## Mus musculus 2310002L09Rik RIKEN cDNA 2310002L09 gene

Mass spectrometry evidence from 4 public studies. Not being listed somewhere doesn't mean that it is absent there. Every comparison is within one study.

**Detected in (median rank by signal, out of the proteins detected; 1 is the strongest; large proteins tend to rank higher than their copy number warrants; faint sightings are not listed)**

gastrocnemius muscle: #1800 of 4700 (2 studies, 1700 to 1900)
skeletal muscle: #2600 of 4600 (1 study)
muscle: #2200 of 3500 (1 study)